Npepl1 Probable aminopeptidase NPEPL1, Mus musculus (entries 1 to 152 of 304)

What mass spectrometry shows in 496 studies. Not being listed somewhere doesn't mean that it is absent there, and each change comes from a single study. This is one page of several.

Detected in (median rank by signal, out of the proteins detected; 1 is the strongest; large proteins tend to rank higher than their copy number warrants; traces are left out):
- glomeruli	rank 1100 of 9700 (1 study)
- gonadal adipose tissue	rank 1000 of 6400 (1 study)
- splenic red pulp macrophages	rank 1000 of 6400 (1 study)
- bone marrow inflammatory monocytes	rank 1100 of 6700 (1 study)
- liver endothelial cells	rank 920 of 4100 (1 study)
- spleen T cells	rank 850 of 3300 (1 study)
- pancreatic islets	rank 1100 of 5700 (6 studies, 600 to 1400)
- peritoneal macrophages	rank 1200 of 6800 (1 study)
- LM3 cells	rank 1200 of 5800 (1 study)
- podocytes	rank 1200 of 5500 (2 studies, 1000 to 1300)
- peripheral nerve	rank 850 of 2900 (1 study)
- spinal cord macrophages	rank 1400 of 8400 (1 study)
- naive CD8+ T cells	rank 1100 of 4700 (2 studies, 890 to 1300)
- thoracic aorta	rank 1400 of 7900 (1 study)
- ovary	rank 1300 of 6900 (2 studies, 1200 to 1400)
- kidney glomerulus	rank 1600 of 8800 (1 study)
- lens fiber cells	rank 840 of 2300 (1 study)
- skin fibroblasts	rank 1300 of 5400 (1 study)
- liver sinusoidal endothelial cells	rank 1400 of 6500 (1 study)
- large intestine	rank 1500 of 7300 (1 study)
- subcutaneous white adipose tissue	rank 1400 of 6100 (3 studies, 980 to 2200)
- spleen B cells	rank 1400 of 5900 (2 studies)
- calvarial osteoblasts	rank 1300 of 4800 (1 study)
- kidney tubules	rank 1400 of 6100 (2 studies, 1200 to 1700)
- iKras PDAC cells	rank 1300 of 5100 (1 study)
- adipose tissue	rank 1500 of 6500 (1 study)
- peritoneal exudate cells	rank 1300 of 4700 (1 study)
- CD4+ T cells	rank 1500 of 6600 (8 studies, middle half 1200 to 1600)
- microglia	rank 1400 of 6000 (9 studies, middle half 1000 to 1600)
- marginal zone B cells	rank 1300 of 4900 (1 study)
- splenic marginal zone B cells	rank 1300 of 4900 (1 study)
- naive CD4+ T cells	rank 1200 of 4200 (2 studies, 870 to 1600)
- forebrain	rank 1700 of 7600 (1 study)
- cardiomyocytes	rank 1200 of 3900 (2 studies, 1000 to 1400)
- hepatoma cells	rank 1800 of 8600 (1 study)
- mini-oocytes	rank 1500 of 6000 (1 study)
- small cell lung cancer cells	rank 1500 of 5700 (1 study)
- heart left ventricle	rank 1400 of 4600 (4 studies, 710 to 2200)
- gonadal white adipocytes	rank 1800 of 7600 (1 study)
- T-cell blasts	rank 1300 of 4100 (1 study)
- preMegE bone marrow progenitors	rank 1300 of 4200 (1 study)
- cultured microglia	rank 1700 of 7000 (1 study)
- bEnd.3 cells	rank 1500 of 5300 (2 studies)
- immortalized bone marrow-derived macrophages	rank 1500 of 5100 (3 studies, 1100 to 1500)
- gastrocnemius muscle	rank 1200 of 3100 (6 studies, 1000 to 2100)
- glomerulus	rank 1400 of 4200 (3 studies, 1100 to 1500)
- right ventricle	rank 1500 of 4900 (3 studies, 1500 to 1700)
- peritoneal mast cells	rank 1500 of 4700 (1 study)
- activated B cells	rank 1900 of 7800 (2 studies, 1700 to 2100)
- liver	rank 1500 of 5000 (80 studies, middle half 1300 to 1800)
- left atrium	rank 1600 of 5300 (2 studies, 1300 to 1800)
- preCFU-E bone marrow progenitors	rank 1400 of 4400 (1 study)
- nucleus pulposus	rank 1400 of 4300 (1 study)
- left ventricle	rank 1500 of 4900 (4 studies, 1400 to 1900)
- right atrium	rank 1600 of 5500 (2 studies, 1200 to 2000)
- quadriceps muscle	rank 1200 of 3100 (3 studies, 1100 to 1700)
- brown adipose tissue	rank 1500 of 4300 (11 studies, middle half 1100 to 1600)
- soleus muscle	rank 1500 of 4500 (6 studies, 1100 to 2800)
- Ba/F3 cells	rank 1600 of 4900 (3 studies, 1500 to 2300)
- natural killer cells	rank 1500 of 4600 (2 studies, 1200 to 1800)
- distal colon	rank 1800 of 6000 (1 study)
- rectus femoris muscle	rank 1200 of 2700 (1 study)
- BMA3.1A7 cells	rank 1700 of 5500 (1 study)
- skeletal muscle	rank 1400 of 3500 (14 studies, middle half 1200 to 1700)
- lung fibroblasts	rank 2000 of 7100 (1 study)
- subcutaneous adipose tissue	rank 1800 of 6200 (2 studies, 1300 to 2400)
- lung	rank 1800 of 6000 (16 studies, middle half 1600 to 2200)
- granulosa cells	rank 1300 of 3200 (1 study)
- spleen	rank 1900 of 6300 (12 studies, middle half 1700 to 2200)
- T cells	rank 1700 of 5100 (4 studies, 920 to 2000)
- blood progenitor cells	rank 2200 of 8300 (1 study)
- hepatocytes	rank 1700 of 4900 (4 studies, 670 to 3000)
- small intestine	rank 1900 of 6000 (2 studies, 1400 to 2300)
- dorsal root ganglion macrophages	rank 1000 of 1900 (1 study)
- cecum	rank 1600 of 4200 (1 study)
- heart	rank 1600 of 4200 (26 studies, middle half 1200 to 1800)
- brain endothelial cells	rank 1600 of 4300 (5 studies, 840 to 2200)
- kidney	rank 1800 of 5500 (22 studies, middle half 1300 to 2100)
- CD8+ T cells	rank 2000 of 6500 (14 studies, middle half 1500 to 2400)
- proximal colon	rank 1900 of 5900 (1 study)
- type II pneumocytes	rank 1000 of 1600 (1 study)
- splenic CD4+ T cells	rank 1000 of 1700 (1 study)
- immortalized macrophages	rank 1500 of 3400 (2 studies, 760 to 2200)
- IMG microglial cells	rank 2200 of 7700 (2 studies, 2000 to 2500)
- spinal cord neural stem cells	rank 1900 of 5400 (1 study)
- ileum	rank 2000 of 6100 (1 study)
- stomach	rank 2200 of 7700 (3 studies, 1600 to 2300)
- EpH4 cells	rank 1100 of 1800 (1 study)
- tenocytes	rank 2000 of 6200 (1 study)
- preosteoclasts	rank 1900 of 5600 (1 study)
- sciatic nerve	rank 1900 of 5500 (6 studies, 920 to 2900)
- back skin dermis	rank 1100 of 1900 (1 study)
- heart infarct border zone	rank 1400 of 2900 (1 study)
- epididymal white adipose tissue	rank 1800 of 4800 (5 studies, 830 to 2200)
- cancer-associated fibroblasts	rank 1900 of 5500 (1 study)
- B cells	rank 2000 of 6000 (3 studies, 1100 to 2300)
- BV-2 cells	rank 2000 of 6100 (4 studies, 1100 to 2300)
- colon (Mus musculus with Citrobacter rodentium)	rank 1800 of 4700 (1 study)
- pericytes	rank 1900 of 5000 (1 study)
- pancreas	rank 2300 of 7400 (2 studies, 1600 to 3000)
- abscess interface (Mus musculus with Staphylococcus aureus)	rank 1300 of 2200 (1 study)
- alveolar type 2 cells	rank 1600 of 3700 (1 study)
- AML cells	rank 2000 of 5600 (1 study)
- C2C12 myotubes	rank 1600 of 3700 (4 studies, 900 to 3200)
- cytotoxic T cells	rank 2200 of 6600 (5 studies, 2100 to 2900)
- retina	rank 2100 of 6100 (5 studies, 1700 to 3100)
- J774A.1 cells	rank 2100 of 5900 (1 study)
- cortical thymic epithelial cells	rank 1500 of 2900 (1 study)
- lineage-negative bone marrow cells	rank 1700 of 4000 (1 study)
- bone marrow-derived macrophages	rank 2200 of 6200 (8 studies, middle half 1900 to 2500)
- thymus	rank 2500 of 7800 (3 studies, 1700 to 3300)
- skin	rank 2100 of 5500 (2 studies, 1500 to 2600)
- glomerular endothelial cells	rank 1800 of 4000 (1 study)
- lung neutrophils	rank 1800 of 4000 (2 studies, 1500 to 2000)
- Th2 cells	rank 2400 of 7200 (2 studies, 1800 to 3000)
- alveolar macrophages	rank 1800 of 4000 (1 study)
- lung tumor	rank 2000 of 5000 (2 studies, 1600 to 2500)
- tibialis anterior muscle	rank 1400 of 2400 (2 studies, 1200 to 1700)
- triceps brachii muscle	rank 1300 of 2000 (1 study)
- kidney (Mus musculus with Mouse kidney parvovirus)	rank 1300 of 2100 (1 study)
- bone marrow pro/pre-B cells	rank 1900 of 4200 (1 study)
- muscle-tendon junction	rank 1700 of 3400 (1 study)
- AML12 cells	rank 2200 of 5800 (2 studies, 1300 to 3200)
- colon	rank 1800 of 3900 (9 studies, middle half 1700 to 2000)
- RAW264.7 cells	rank 2100 of 5300 (3 studies, 1600 to 3300)
- Hepa 1-6 cells	rank 2300 of 6100 (2 studies, 1900 to 2700)
- reprogrammed hepatocytes	rank 1900 of 3800 (1 study)
- ear dermis	rank 1300 of 2000 (1 study)
- Y1 cells	rank 1800 of 3400 (1 study)
- pancreatic epithelial cells	rank 2200 of 5400 (1 study)
- visceral adipose tissue	rank 2400 of 6300 (2 studies)
- CT26 cells	rank 1400 of 2100 (1 study)
- aorta	rank 2100 of 4400 (3 studies, 400 to 2600)
- E0771 cells	rank 2400 of 6000 (1 study)
- lens	rank 1700 of 3100 (2 studies, 1600 to 1900)
- cerebrospinal fluid	rank 1700 of 2800 (1 study)
- lymph node T cells	rank 2600 of 7000 (1 study)
- blood myeloid cells	rank 2400 of 6000 (1 study)
- primary myoblasts	rank 2400 of 6000 (1 study)
- spinal cord stem cell cultures	rank 2200 of 4900 (1 study)
- astrocytes	rank 2600 of 6800 (2 studies, 2500 to 2700)
- Paneth cells (Mus musculus with Salmonella enterica)	rank 2200 of 4600 (1 study)
- neural retina	rank 2500 of 6200 (2 studies, 1500 to 3600)
- macrophages	rank 2400 of 5500 (2 studies, 2100 to 2700)
- Th17 cells	rank 2200 of 4600 (2 studies, 1700 to 2700)
- bone marrow	rank 2800 of 7600 (2 studies, 2800 to 2900)
- superior mesenteric artery	rank 1600 of 2400 (1 study)
- sublingual gland	rank 2000 of 3900 (1 study)
- jejunum	rank 2400 of 5400 (3 studies, 640 to 2700)
- Paneth cells	rank 2200 of 4600 (1 study)
- leukemia stem cells	rank 2600 of 6100 (2 studies, 2400 to 2700)
- bone marrow monocytes	rank 2100 of 4100 (1 study)